# Clostridium thermocellum secretome proteins labelled by xylanase activity-based probe 5

Culture supernatant from Clostridium thermocellum DSM 2360 grown on cellobiose was treated with biotinylated probe 5 or with DMSO, and the labelled proteins were isolated on streptavidin beads. Probe 5 is one of a set of cyclophellitol epoxide probes that resemble decorated xylan fragments. These probes form covalent adducts with the nucleophile of retaining xylanases.

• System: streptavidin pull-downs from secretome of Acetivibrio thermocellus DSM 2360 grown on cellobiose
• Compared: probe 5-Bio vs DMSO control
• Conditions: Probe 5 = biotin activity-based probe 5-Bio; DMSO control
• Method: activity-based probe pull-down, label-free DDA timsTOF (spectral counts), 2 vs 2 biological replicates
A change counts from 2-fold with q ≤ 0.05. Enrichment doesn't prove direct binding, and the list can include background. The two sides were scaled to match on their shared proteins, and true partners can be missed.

Of 66 proteins compared, 4 were enriched.

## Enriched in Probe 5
gene_name,protein,fold_change
Cthe_1838,Beta-xylanase,290-fold

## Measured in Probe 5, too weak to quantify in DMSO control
gene,name,replicates_detected
xynZ,"Endo-1,4-beta-xylanase Z",2/2
Cthe_0912,Beta-xylanase,2/2
Cthe_2590,Beta-xylanase,2/2

The specific enrichment centres on annotated beta-xylanases, with xylanase Z among them.